## CELE_F02D8.4, Peptidase M14 carboxypeptidase A domain-containing protein in Caenorhabditis elegans [G5EC96]

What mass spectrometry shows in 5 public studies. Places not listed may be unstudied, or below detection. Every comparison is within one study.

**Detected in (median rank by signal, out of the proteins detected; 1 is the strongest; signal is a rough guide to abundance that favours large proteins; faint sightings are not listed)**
• whole body: no. 2700 of 4900 (2 studies, 2600 to 2700)
• whole animal: no. 2600 of 4300 (1 study)
• young adult: no. 3000 of 5400 (1 study)

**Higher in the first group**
• day 15 vs day 1 of adulthood, wild type, in whole adult C. elegans worms: 2-fold (n=4)
• adult day 12 vs adult day 2, both control RNAi, in whole adult Caenorhabditis elegans worms fed E. coli HT115: 1.8-fold (n=5)

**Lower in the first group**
• cisplatin (300 ug/ml, 6 h) vs untreated, in 1-day-old adult Caenorhabditis elegans wild-type worms: 1.6-fold (n=4)
• cisplatin (300 ug/ml, 6 h) vs untreated, in sek-1 mutants, in 1-day-old adult Caenorhabditis elegans sek-1 mutant worms: 1.5-fold (n=4)